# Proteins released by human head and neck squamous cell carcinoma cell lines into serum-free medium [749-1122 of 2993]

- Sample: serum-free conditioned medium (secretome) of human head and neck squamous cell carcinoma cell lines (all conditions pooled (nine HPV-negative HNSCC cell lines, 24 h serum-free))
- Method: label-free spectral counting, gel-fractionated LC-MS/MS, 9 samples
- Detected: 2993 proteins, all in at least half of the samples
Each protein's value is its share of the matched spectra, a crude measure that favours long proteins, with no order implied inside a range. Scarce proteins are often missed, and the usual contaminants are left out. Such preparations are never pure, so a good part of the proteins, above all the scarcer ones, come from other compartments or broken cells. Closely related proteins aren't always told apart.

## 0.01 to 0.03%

| gene | protein name | usual location |
| --- | --- | --- |
| ABHD14B | Putative protein-lysine deacylase ABHD14B | cytoplasm and nucleus |
| ACBD3 | Golgi resident protein GCP60 | Golgi and mitochondrion |
| ACTL6A/ACTL6B | Actin-like protein 6A | nucleus |
| ADAM9 | Disintegrin and metalloproteinase domain-containing protein 9 | cell membrane and secreted |
| ADGRG6 | Adhesion G-protein coupled receptor G6 | cell membrane |
| ADI1 | Acireductone dioxygenase | cytoplasm and nucleus |
| ADSL | Adenylosuccinate lyase |  |
| ADSS2/ADSS1 | Adenylosuccinate synthetase isozyme 2 | cytoplasm and mitochondrion |
| AGA | N(4)-(beta-N-acetylglucosaminyl)-L-asparaginase | lysosome |
| AHSA1 | Activator of 90 kDa heat shock protein ATPase homolog 1 | cytoplasm and cytosol |
| AIFM1 | Apoptosis-inducing factor 1, mitochondrial | mitochondrion and cytoplasm |
| AIP | AH receptor-interacting protein | cytoplasm |
| ALDH16A1 | Aldehyde dehydrogenase family 16 member A1 |  |
| ALYREF | THO complex subunit 4 | nucleus and cytoplasm |
| AP1B1 | AP-1 complex subunit beta-1 | Golgi and cytoplasmic vesicle |
| AP2A1 | AP-2 complex subunit alpha-1 | cell membrane and membrane |
| API5 | Apoptosis inhibitor 5 | nucleus and cytoplasm |
| ARPC1B | Actin-related protein 2/3 complex subunit 1B | cytoplasm and cytoskeleton |
| ARPC3 | Actin-related protein 2/3 complex subunit 3 | cytoplasm and cytoskeleton |
| ARPC4 | Actin-related protein 2/3 complex subunit 4 | cytoplasm and cytoskeleton |
| ARPC5 | Actin-related protein 2/3 complex subunit 5 | cytoplasm and cytoskeleton |
| ASS1 | Argininosuccinate synthase | cytoplasm and cytosol |
| ATP6V1A | V-type proton ATPase catalytic subunit A | cytoplasm and cytosol |
| ATXN2L | Ataxin-2-like protein | membrane and cytoplasm |
| AXL | Tyrosine-protein kinase receptor UFO | cell membrane |
| B4GALT1 | Beta-1,4-galactosyltransferase 1 | Golgi and cell membrane |
| B4GAT1 | Beta-1,4-glucuronyltransferase 1 | Golgi |
| BANF1 | Barrier-to-autointegration factor | nucleus and chromosome |
| BLMH | Bleomycin hydrolase | cytoplasm and cytoplasmic granule |
| BLVRA | Biliverdin reductase A | cytoplasm and cytosol |
| BOLA2 | BolA-like protein 2 | cytoplasm and nucleus |
| BPNT1 | 3'(2'),5'-bisphosphate nucleotidase 1 |  |
| BUB3 | Mitotic checkpoint protein BUB3 | nucleus and chromosome |
| BZW1 | eIF5-mimic protein 2 |  |
| BZW2 | eIF5-mimic protein 1 | cytoplasm |
| CAB39/CAB39L | Calcium-binding protein 39 | cytoplasm |
| CANT1 | Soluble calcium-activated nucleotidase 1 | endoplasmic reticulum and Golgi |
| CBFB | Core-binding factor subunit beta | nucleus |
| CBX3 | Chromobox protein homolog 3 | nucleus |
| CCAR2 | Cell cycle and apoptosis regulator protein 2 | nucleus and cytoplasm |
| CCDC80 | Coiled-coil domain-containing protein 80 | secreted and extracellular space |
| CCN2 | CCN family member 2 | secreted and extracellular space |
| CD2AP | CD2-associated protein | cytoplasm and cytoskeleton |
| CIAPIN1 | Anamorsin | cytoplasm and nucleus |
| CLSTN3 | Calsyntenin-3 | postsynaptic cell membrane and endoplasmic reticulum |
| CMBL | Carboxymethylenebutenolidase homolog | cytoplasm and cytosol |
| CNN3 | Calponin-3 |  |
| CNPY2 | Protein canopy homolog 2 | endoplasmic reticulum |
| CNTN1 | Contactin-1 | cell membrane |
| COLGALT1 | Procollagen galactosyltransferase 1 | endoplasmic reticulum |
| COPE | Coatomer subunit epsilon | cytoplasm and Golgi |
| COPS2 | COP9 signalosome complex subunit 2 | cytoplasm and nucleus |
| COPS5 | COP9 signalosome complex subunit 5 | cytoplasm and cytosol |
| CORO1B | Coronin-1B | cytoplasm and cytoskeleton |
| CPOX | Oxygen-dependent coproporphyrinogen-III oxidase, mitochondrial | mitochondrion |
| CPPED1 | Serine/threonine-protein phosphatase CPPED1 | cytoplasm |
| CPVL | Probable serine carboxypeptidase CPVL |  |
| CREG1 | Protein CREG1 | secreted |
| CRKL | Crk-like protein |  |
| CS | Citrate synthase, mitochondrial | mitochondrion |
| CSF1 | Macrophage colony-stimulating factor 1 | cell membrane and secreted |
| CTNND1 | Catenin delta-1 | cell junction and adherens junction |
| CUL1/NFKBID | Cullin-1 |  |
| CUL4B | Cullin-4B | cytoplasm and nucleus |
| DAZAP1 | DAZ-associated protein 1 | cytoplasm and nucleus |
| DBI | Acyl-CoA-binding protein | endoplasmic reticulum and Golgi |
| DCTN2 | Dynactin subunit 2 | cytoplasm and cytoskeleton |
| DCUN1D1/DCUN1D2 | DCN1-like protein 1 | nucleus and cytoplasm |
| DDR1 | Epithelial discoidin domain-containing receptor 1 | cell membrane and secreted |
| DDX21/DDX50 | Nucleolar RNA helicase 2 | nucleus and nucleolus |
| DDX42 | ATP-dependent RNA helicase DDX42 | cytoplasm and nucleus |
| DDX5 | Probable ATP-dependent RNA helicase DDX5 | nucleus and nucleolus |
| DDX6 | Probable ATP-dependent RNA helicase DDX6 | cytoplasm and p-body |
| DENR | Density-regulated protein | cytoplasm |
| DHX15 | ATP-dependent RNA helicase DHX15 | nucleus and nucleolus |
| DIP2B/DIP2A | Disco-interacting protein 2 homolog B | cell projection and dendrite |
| DLD | Dihydrolipoyl dehydrogenase, mitochondrial | mitochondrion and nucleus |
| DLG1/DLG2 | Disks large homolog 1 | cell membrane and basolateral cell membrane |
| DNAJB11 | DnaJ homolog subfamily B member 11 | endoplasmic reticulum |
| DNAJC7 | DnaJ homolog subfamily C member 7 | cytoplasm and nucleus |
| DNAJC8 | DnaJ homolog subfamily C member 8 | nucleus |
| DNAJC9 | DnaJ homolog subfamily C member 9 | nucleus and cytoplasm |
| DNASE2 | Deoxyribonuclease-2-alpha | lysosome |
| DNM1L | Dynamin-1-like protein | cytoplasm and cytosol |
| DPYSL3/DPYS | Dihydropyrimidinase-related protein 3 | cytoplasm and cell projection |
| DSC2 | Desmocollin-2 | cell membrane and cell junction |
| DTYMK | Thymidylate kinase |  |
| DYNLL2 | Dynein light chain 2, cytoplasmic | cytoplasm and cytoskeleton |
| ECHS1 | Enoyl-CoA hydratase, mitochondrial | mitochondrion |
| EDF1 | Endothelial differentiation-related factor 1 | cytoplasm and nucleus |
| EEF1B2 | Elongation factor 1-beta |  |
| EFNB1 | Ephrin-B1 | cell membrane and membrane raft |
| EHD1 | EH domain-containing protein 1 | recycling endosome membrane and early endosome membrane |
| EIF1AX | Eukaryotic translation initiation factor 1A, X-chromosomal | cytoplasm |
| EIF3M | Eukaryotic translation initiation factor 3 subunit M | cytoplasm |
| ELOC | Elongin-C | nucleus |
| EML2 | Echinoderm microtubule-associated protein-like 2 | cytoplasm and cytoskeleton |
| EML4 | Echinoderm microtubule-associated protein-like 4 | cytoplasm and cytoskeleton |
| ENAH/EVL | Protein enabled homolog | cytoplasm and cytoskeleton |
| EPHB2/EPHB1/EPHA6/… | Ephrin type-B receptor 2 | cell membrane and cell projection |
| EPS8L2 | Epidermal growth factor receptor kinase substrate 8-like protein 2 | cytoplasm and cell projection |
| ETF1 | Eukaryotic peptide chain release factor subunit 1 | cytoplasm |
| EVPL/EVPLL | Envoplakin | cell junction and desmosome |
| EWSR1 | RNA-binding protein EWS | nucleus and cytoplasm |
| FAH | Fumarylacetoacetase |  |
| FARSA | Phenylalanine--tRNA ligase alpha subunit | cytoplasm |
| FARSB | Phenylalanine--tRNA ligase beta subunit | cytoplasm |
| FKBP2 | Peptidyl-prolyl cis-trans isomerase FKBP2 | endoplasmic reticulum |
| FLII | Protein flightless-1 homolog | nucleus and cytoplasm |
| FLNC | Filamin-C | cytoplasm and membrane |
| FRAS1 | Extracellular matrix organizing protein FRAS1 | cell membrane |
| FTL | Ferritin light chain | cytoplasmic vesicle and autophagosome |
| G3BP2 | Ras GTPase-activating protein-binding protein 2 | cytoplasm and stress granule |
| GAA | Lysosomal alpha-glucosidase | lysosome |
| GAS6 | Growth arrest-specific protein 6 | secreted |
| GBE1 | 1,4-alpha-glucan-branching enzyme |  |
| GBP1/GBP3 | Guanylate-binding protein 1 | cytoplasmic vesicle membrane and Golgi |
| GCLM | Glutamate--cysteine ligase regulatory subunit |  |
| GFUS | GDP-L-fucose synthase |  |
| GLB1/GLB1L | Beta-galactosidase | lysosome and cytoplasm |
| GNPNAT1 | Glucosamine 6-phosphate N-acetyltransferase | Golgi and endosome membrane |
| GOLGA3 | Golgin subfamily A member 3 | cytoplasm and Golgi |
| GOLGA4 | Golgin subfamily A member 4 | cytoplasm and Golgi |
| GOLGB1/CGAS/PALS2 | Golgin subfamily B member 1 | Golgi |
| GPS1 | COP9 signalosome complex subunit 1 | cytoplasm and nucleus |
| GRHPR | Glyoxylate reductase/hydroxypyruvate reductase |  |
| GRPEL1 | GrpE protein homolog 1, mitochondrial | mitochondrion |
| HDAC2 | Histone deacetylase 2 | nucleus and cytoplasm |
| HEBP1 | Heme-binding protein 1 | cytoplasm |
| HGS | Hepatocyte growth factor-regulated tyrosine kinase substrate | cytoplasm and early endosome membrane |
| HIBADH | 3-hydroxyisobutyrate dehydrogenase, mitochondrial | mitochondrion |
| HLA-C | HLA class I histocompatibility antigen, C alpha chain | cell membrane and endoplasmic reticulum |
| HMGA1 | High mobility group protein HMG-I/HMG-Y | nucleus and chromosome |
| HNRNPA0 | Heterogeneous nuclear ribonucleoprotein A0 | nucleus |
| HNRNPUL2 | Heterogeneous nuclear ribonucleoprotein U-like protein 2 | nucleus |
| HSPA2 | Heat shock-related 70 kDa protein 2 | cytoplasm and cytoskeleton |
| HSPA4L | Heat shock 70 kDa protein 4L | cytoplasm and nucleus |
| HSPA6/HSPA7 | Heat shock 70 kDa protein 6 |  |
| HSPBP1 | Hsp70-binding protein 1 |  |
| HTRA1 | Serine protease HTRA1 | cell membrane and secreted |
| IDI1/IDI2 | Isopentenyl-diphosphate Delta-isomerase 1 | peroxisome |
| IFI30 | Gamma-interferon-inducible lysosomal thiol reductase | secreted and lysosome |
| IFIT3 | Interferon-induced protein with tetratricopeptide repeats 3 | cytoplasm and mitochondrion |
| IMPDH2 | Inosine-5'-monophosphate dehydrogenase 2 | cytoplasm and nucleus |
| IPO9 | Importin-9 | cytoplasm and nucleus |
| ISG15 | Ubiquitin-like protein ISG15 | cytoplasm and secreted |
| ISYNA1 | Inositol-3-phosphate synthase 1 | cytoplasm |
| ITGB1 | Integrin beta-1 | cell membrane and cell projection |
| ITPA | Inosine triphosphate pyrophosphatase | cytoplasm |
| JPT1 | Jupiter microtubule associated homolog 1 | nucleus and cytoplasm |
| JPT2 | Jupiter microtubule associated homolog 2 | cytoplasm and nucleus |
| KCTD12/KCTD16 | BTB/POZ domain-containing protein KCTD12 | presynaptic cell membrane and postsynaptic cell membrane |
| KHDRBS1/KHDRBS2/KHDRBS3 | KH domain-containing, RNA-binding, signal transduction-associated protein 1 | nucleus and cytoplasm |
| KPNA4 | Importin subunit alpha-3 | cytoplasm and nucleus |
| LFNG | Beta-1,3-N-acetylglucosaminyltransferase lunatic fringe | Golgi |
| LRP1/LRP1B | Prolow-density lipoprotein receptor-related protein 1 | cell membrane and membrane |
| LRRC47 | Leucine-rich repeat-containing protein 47 |  |
| MAMDC2 | MAM domain-containing protein 2 | secreted and extracellular space |
| MAN2B2 | Epididymis-specific alpha-mannosidase | secreted |
| MARS1 | Methionine--tRNA ligase, cytoplasmic | cytoplasm and cytosol |
| MAT2B | Methionine adenosyltransferase 2 subunit beta |  |
| MATR3 | Matrin-3 | nucleus |
| MCM3 | DNA replication licensing factor MCM3 | nucleus and chromosome |
| MCM5 | DNA replication licensing factor MCM5 | nucleus and chromosome |
| MCM7 | DNA replication licensing factor MCM7 | nucleus and chromosome |
| MCTS1 | Malignant T-cell-amplified sequence 1 | cytoplasm |
| MDK | Midkine | secreted |
| MELTF | Melanotransferrin | cell membrane |
| MESD | LRP chaperone MESD | endoplasmic reticulum |
| METAP2 | Methionine aminopeptidase 2 | cytoplasm |
| MGAT5/CCDC126 | Alpha-1,6-mannosylglycoprotein 6-beta-N-acetylglucosaminyltransferase A | Golgi and secreted |
| MINPP1 | Multiple inositol polyphosphate phosphatase 1 | endoplasmic reticulum and secreted |
| MMP7 | Matrilysin | secreted and extracellular space |
| MRC2 | C-type mannose receptor 2 | membrane |
| MTPN | Myotrophin | cytoplasm and nucleus |
| MYDGF | Myeloid-derived growth factor | secreted and endoplasmic reticulum |
| MYL6 | Myosin light polypeptide 6 |  |
| MYOF | Myoferlin | cell membrane and nucleus |
| NAA50 | N-alpha-acetyltransferase 50 | cytoplasm and nucleus |
| NAGK | N-acetyl-D-glucosamine kinase |  |
| NAGLU | Alpha-N-acetylglucosaminidase | lysosome |
| NANS | N-acetylneuraminate-9-phosphate synthase |  |
| NAPA/NAPB | Alpha-soluble NSF attachment protein | cell membrane |
| NAPRT | Nicotinate phosphoribosyltransferase | cytoplasm and cytosol |
| NCAPD2 | Condensin complex subunit 1 | nucleus and cytoplasm |
| NCBP1 | Nuclear cap-binding protein subunit 1 | nucleus and cytoplasm |
| NECTIN1 | Nectin-1 | cell membrane and cell junction |
| NEDD8 | Ubiquitin-like protein NEDD8 | nucleus |
| NHERF1 | Na(+)/H(+) exchange regulatory cofactor NHE-RF1 | cytoplasm and apical cell membrane |
| NIF3L1/SOHLH2/CCDC169 | NIF3-like protein 1 | cytoplasm and nucleus |
| NLN | Neurolysin, mitochondrial | mitochondrion and cytoplasm |
| NMT1/NMT2 | Glycylpeptide N-tetradecanoyltransferase 1 | cytoplasm and cytosol |
| NOMO2/NOMO1/NOMO3 | BOS complex subunit NOMO2 | endoplasmic reticulum |
| NRP1 | Neuropilin-1 | secreted and mitochondrion |
| NRP2 | Neuropilin-2 | membrane and secreted |
| NSUN2 | RNA cytosine C(5)-methyltransferase NSUN2 | nucleus and nucleolus |
| NT5C2 | Cytosolic purine 5'-nucleotidase | cytoplasm and cytosol |
| NT5DC1 | 5'-nucleotidase domain-containing protein 1 |  |
| NUCKS1 | Nuclear ubiquitous casein and cyclin-dependent kinase substrate 1 | nucleus and chromosome |
| NUDCD1 | NudC domain-containing protein 1 | cytoplasm and nucleus |
| NUDT21 | Cleavage and polyadenylation specificity factor subunit 5 | nucleus and cytoplasm |
| OPLAH | 5-oxoprolinase | cytoplasm and cytosol |
| OSBP/OSBP2 | Oxysterol-binding protein 1 | cytoplasm and cytosol |
| OSTF1 | Osteoclast-stimulating factor 1 | cytoplasm |
| OXCT1 | Succinyl-CoA:3-ketoacid coenzyme A transferase 1, mitochondrial | mitochondrion |
| P3H1 | Prolyl 3-hydroxylase 1 | endoplasmic reticulum and secreted |
| PACSIN2 | Protein kinase C and casein kinase substrate in neurons protein 2 | cytoplasm and cytoskeleton |
| PAIP1 | Polyadenylate-binding protein-interacting protein 1 | cytoplasm |
| PAK2 | Serine/threonine-protein kinase PAK 2 | cytoplasm and nucleus |
| PCBP2/PCBP3 | Poly(rC)-binding protein 2 | nucleus and cytoplasm |
| PDAP1 | 28 kDa heat- and acid-stable phosphoprotein |  |
| PDCD10 | Programmed cell death protein 10 | cytoplasm and Golgi |
| PDCD5 | Programmed cell death protein 5 |  |
| PDCD6 | Programmed cell death protein 6 | endoplasmic reticulum and cytoplasmic vesicle |
| PDLIM5 | PDZ and LIM domain protein 5 | postsynaptic density and presynapse |
| PDXK | Pyridoxal kinase | cytoplasm and cytosol |
| PFDN2 | Prefoldin subunit 2 | nucleus and cytoplasm |
| PFDN5 | Prefoldin subunit 5 | nucleus and cytoplasm |
| PFN2 | Profilin-2 | cytoplasm and cytoskeleton |
| PGM3 | Phosphoacetylglucosamine mutase |  |
| PGP | Glycerol-3-phosphate phosphatase |  |
| PHGDH | D-3-phosphoglycerate dehydrogenase |  |
| PIN1/PIN1P1 | Peptidyl-prolyl cis-trans isomerase NIMA-interacting 1 | nucleus and cytoplasm |
| PITRM1 | Presequence protease, mitochondrial | mitochondrion |
| PKP3 | Plakophilin-3 | nucleus and cell junction |
| PLBD2 | Putative phospholipase B-like 2 | lysosome |
| PLTP | Phospholipid transfer protein | secreted and nucleus |
| PNPO | Pyridoxine-5'-phosphate oxidase |  |
| POTEE/POTEF/POTEI/… | POTE ankyrin domain family member E |  |
| PPIH | Peptidyl-prolyl cis-trans isomerase H | nucleus and cytoplasm |
| PPIL1 | Peptidyl-prolyl cis-trans isomerase-like 1 | nucleus |
| PPP1R12A | Protein phosphatase 1 regulatory subunit 12A | cytoplasm and cytoskeleton |
| PPP3CA/PPP3CC | Protein phosphatase 3 catalytic subunit alpha | cytoplasm and cell membrane |
| PRCP | Lysosomal Pro-X carboxypeptidase | lysosome |
| PRDX3 | Thioredoxin-dependent peroxide reductase, mitochondrial | mitochondrion and cytoplasm |
| PRKAR1A | cAMP-dependent protein kinase type I-alpha regulatory subunit | cell membrane |
| PRMT5 | Protein arginine N-methyltransferase 5 | cytoplasm and nucleus |
| PROCR | Endothelial protein C receptor | membrane |
| PRSS22 | Brain-specific serine protease 4 | secreted |
| PSMB9 | Proteasome subunit beta type-9 | cytoplasm and nucleus |
| PSMC1 | 26S proteasome regulatory subunit 4 | cytoplasm and nucleus |
| PSMC3 | 26S proteasome regulatory subunit 6A | cytoplasm and nucleus |
| PSMC5 | 26S proteasome regulatory subunit 8 | cytoplasm and nucleus |
| PSMD12 | 26S proteasome non-ATPase regulatory subunit 12 |  |
| PSMD13 | 26S proteasome non-ATPase regulatory subunit 13 |  |
| PSMD3 | 26S proteasome non-ATPase regulatory subunit 3 |  |
| PSMD6 | 26S proteasome non-ATPase regulatory subunit 6 |  |
| PSMD9 | 26S proteasome non-ATPase regulatory subunit 9 |  |
| PSME3 | Proteasome activator complex subunit 3 | nucleus and cytoplasm |
| PSPH | Phosphoserine phosphatase | cytoplasm and cytosol |
| PTGR1 | Prostaglandin reductase 1 | cytoplasm |
| PTHLH | Parathyroid hormone-related protein | secreted and cytoplasm |
| PTPA | Serine/threonine-protein phosphatase 2A activator | cytoplasm and nucleus |
| PTPN11 | Tyrosine-protein phosphatase non-receptor type 11 | cytoplasm and nucleus |
| PVR | Poliovirus receptor | cell membrane and secreted |
| QDPR | Dihydropteridine reductase |  |
| RAB11B/RAB11A | Ras-related protein Rab-11B | recycling endosome membrane and cytoplasmic vesicle |
| RAB14 | Ras-related protein Rab-14 | recycling endosome and early endosome membrane |
| RAB2A | Ras-related protein Rab-2A | endoplasmic reticulum and melanosome |
| RAD50/ANKRD26 | DNA repair protein RAD50 | nucleus and chromosome |
| RAE1 | mRNA export factor RAE1 | cytoplasm and nucleus |
| RANBP3 | Ran-binding protein 3 | cytoplasm and nucleus |
| RAP1GDS1 | Rap1 GTPase-GDP dissociation stimulator 1 | cytoplasm and cytosol |
| RBBP7 | Histone-binding protein RBBP7 | nucleus |
| RBM4/RBM4B | RNA-binding protein 4 | nucleus and nucleolus |
| RCC1 | Regulator of chromosome condensation | nucleus and chromosome |
| RECQL | ATP-dependent DNA helicase Q1 | nucleus |
| RMDN1 | Regulator of microtubule dynamics protein 1 | cytoplasm and cytoskeleton |
| RNASET2 | Ribonuclease T2 | secreted and lysosome |
| RPA1 | Replication protein A 70 kDa DNA-binding subunit | nucleus and pml body |
| RPL11 | Large ribosomal subunit protein uL5 | nucleus and nucleolus |
| RPL22/RPL22L1 | Large ribosomal subunit protein eL22 | cytoplasm |
| RPL23A | Large ribosomal subunit protein uL23 | cytoplasm and nucleus |
| RPL27 | Large ribosomal subunit protein eL27 | cytoplasm and cytosol |
| RPL30 | Large ribosomal subunit protein eL30 | cytoplasm |
| RPRD1B | Regulation of nuclear pre-mRNA domain-containing protein 1B | nucleus |
| RPS10/RPS10P5 | Small ribosomal subunit protein eS10 | cytoplasm and nucleus |
| RPS11 | Small ribosomal subunit protein uS17 | cytoplasm and nucleus |
| RPS14 | Small ribosomal subunit protein uS11 | cytoplasm and nucleus |
| RPS15 | Small ribosomal subunit protein uS19 | cytoplasm |
| RPS16 | Small ribosomal subunit protein uS9 | cytoplasm and nucleus |
| RPS17 | Small ribosomal subunit protein eS17 | cytoplasm and nucleus |
| RPS18 | Small ribosomal subunit protein uS13 | cytoplasm |
| RPS20 | Small ribosomal subunit protein uS10 | cytoplasm |
| RPS28 | Small ribosomal subunit protein eS28 | cytoplasm and cytosol |
| RPS5 | Small ribosomal subunit protein uS7 | cytoplasm and nucleus |
| RPS7 | Small ribosomal subunit protein eS7 | cytoplasm and cytoskeleton |
| RPS8 | Small ribosomal subunit protein eS8 | cytoplasm and membrane |
| RRM1 | Ribonucleoside-diphosphate reductase large subunit | cytoplasm |
| S100A14 | Protein S100-A14 | cytoplasm |
| S100A16 | Protein S100-A16 | nucleus and nucleolus |
| SAMD9 | Sterile alpha motif domain-containing protein 9 | cytoplasm |
| SARG | Specifically androgen-regulated gene protein | cytoplasm |
| SARNP | SAP domain-containing ribonucleoprotein | nucleus |
| SARS1 | Serine--tRNA ligase, cytoplasmic | cytoplasm and nucleus |
| SART3 | Spliceosome associated factor 3, U4/U6 recycling protein | nucleus and nucleoplasm |
| SBDS | Ribosome maturation protein SBDS | cytoplasm and nucleus |
| SCPEP1 | Retinoid-inducible serine carboxypeptidase | secreted |
| SDC1 | Syndecan-1 | membrane and secreted |
| SDCBP | Syntenin-1 | cell junction and focal adhesion |
| SEC23A | Protein transport protein Sec23A | cytoplasmic vesicle and copii-coated vesicle membrane |
| SEC31A | Protein transport protein Sec31A | cytoplasm and cytoplasmic vesicle |
| SEMA3A | Semaphorin-3A | secreted |
| SEPTIN11 | Septin-11 | cytoplasm and cytoskeleton |
| SERPINB13 | Serpin B13 | cytoplasm |
| SGTA | Small glutamine-rich tetratricopeptide repeat-containing protein alpha | cytoplasm and nucleus |
| SH3BGRL3 | SH3 domain-binding glutamic acid-rich-like protein 3 | cytoplasm and cytosol |
| SHMT1 | Serine hydroxymethyltransferase, cytosolic | cytoplasm |
| SKP1 | S-phase kinase-associated protein 1 |  |
| SLPI | Antileukoproteinase | secreted |
| SMARCC2 | SWI/SNF complex subunit SMARCC2 | nucleus |
| SMC2 | Structural maintenance of chromosomes protein 2 | nucleus and cytoplasm |
| SMS | Spermine synthase |  |
| SNCG | Gamma-synuclein | cytoplasm and perinuclear region |
| SNRPA | U1 small nuclear ribonucleoprotein A | nucleus |
| SNRPA1 | U2 small nuclear ribonucleoprotein A' | nucleus |
| SNRPD3 | Small nuclear ribonucleoprotein Sm D3 | cytoplasm and cytosol |
| SNRPF | Small nuclear ribonucleoprotein F | cytoplasm and cytosol |
| SNX2 | Sorting nexin-2 | early endosome membrane and cell projection |
| SNX3 | Sorting nexin-3 | early endosome and cytoplasmic vesicle |
| SOD2 | Superoxide dismutase [Mn], mitochondrial | mitochondrion |
| SPARC | SPARC | secreted and extracellular space |
| SPTBN2 | Spectrin beta chain, non-erythrocytic 2 | cytoplasm and cytoskeleton |
| SRP9 | Signal recognition particle 9 kDa protein | cytoplasm |
| SRSF1 | Serine/arginine-rich splicing factor 1 | cytoplasm and nucleus |
| SRSF9 | Serine/arginine-rich splicing factor 9 | nucleus |
| STAMBP | STAM-binding protein | nucleus and membrane |
| STAT3 | Signal transducer and activator of transcription 3 | cytoplasm and nucleus |
| STK24 | Serine/threonine-protein kinase 24 | cytoplasm and nucleus |
| SULF2 | Extracellular sulfatase Sulf-2 | endoplasmic reticulum and Golgi |
| SUMF2 | Inactive C-alpha-formylglycine-generating enzyme 2 | endoplasmic reticulum |
| SUMO2 | Small ubiquitin-related modifier 2 | nucleus and pml body |
| SWAP70 | Switch-associated protein 70 | cytoplasm and cell membrane |
| TAGLN | Transgelin | cytoplasm |
| TATDN1 | Deoxyribonuclease TATDN1 | nucleus |
| TBCB | Tubulin-folding cofactor B | cytoplasm and cytoskeleton |
| TBL1XR1/TBL1X/TBL1Y | F-box-like/WD repeat-containing protein TBL1XR1 | nucleus |
| TFG | Protein TFG | endoplasmic reticulum |
| TGFB2 | Transforming growth factor beta-2 proprotein | secreted and extracellular space |
| TGM2/TGM5/TGM4 | Protein-glutamine gamma-glutamyltransferase 2 | cytoplasm and cytosol |
| THRAP3 | Thyroid hormone receptor-associated protein 3 | nucleus and nucleoplasm |
| THUMPD1 | THUMP domain-containing protein 1 |  |
| TIAL1 | Nucleolysin TIAR | nucleus and cytoplasm |
| TMEM132A | Transmembrane protein 132A | Golgi and endoplasmic reticulum |
| TMOD3 | Tropomodulin-3 | cytoplasm and cytoskeleton |
| TP53BP1 | TP53-binding protein 1 | nucleus and chromosome |
| TPD52 | Tumor protein D52 |  |
| TSNAX | Translin-associated protein X | cytoplasm and perinuclear region |
| TWF2 | Twinfilin-2 | cytoplasm and cytoskeleton |
| TXNL1 | Thioredoxin-like protein 1 | cytoplasm and nucleus |
| UBAP2L | Ubiquitin-associated protein 2-like | nucleus and chromosome |
| UBE2K | Ubiquitin-conjugating enzyme E2 K | cytoplasm |
| UFD1 | Ubiquitin recognition factor in ER-associated degradation protein 1 | nucleus and cytoplasm |
| ULBP2/RAET1G/RAET1L | UL16-binding protein 2 | cell membrane and endoplasmic reticulum |
| UNC45A | Protein unc-45 homolog A | cytoplasm and perinuclear region |
| UPP1 | Uridine phosphorylase 1 |  |
| USP15 | Ubiquitin carboxyl-terminal hydrolase 15 | cytoplasm and nucleus |
| USP9X | Ubiquitin carboxyl-terminal hydrolase 9X | cytoplasm and cytosol |
| VAPA | Vesicle-associated membrane protein-associated protein A | endoplasmic reticulum and cell membrane |
| VASP | Vasodilator-stimulated phosphoprotein | cytoplasm and cytoskeleton |
| VEGFC | Vascular endothelial growth factor C | secreted |
| VIM/DES | Vimentin | cytoplasm and cytoskeleton |
| VPS26A | Vacuolar protein sorting-associated protein 26A | cytoplasm and endosome membrane |
| VPS29 | Vacuolar protein sorting-associated protein 29 | cytoplasm and membrane |
| VTA1 | Vacuolar protein sorting-associated protein VTA1 homolog | cytoplasm and endosome membrane |
| VWA1 | von Willebrand factor A domain-containing protein 1 | secreted and extracellular space |
| WDR12 | Ribosome biogenesis protein WDR12 | nucleus and nucleolus |
| XPNPEP1 | Xaa-Pro aminopeptidase 1 | cytoplasm and cytosol |
| XPO7 | Exportin-7 | cytoplasm and nucleus |
| XPOT | Exportin-T | nucleus and cytoplasm |
| XYLT2 | Xylosyltransferase 2 | Golgi and secreted |
| YAP1/MAGI1 | Transcriptional coactivator YAP1 | cytoplasm and nucleus |
| YKT6 | Synaptobrevin homolog YKT6 | cytoplasm and cytosol |
| ZYX | Zyxin | cytoplasm and cytoskeleton |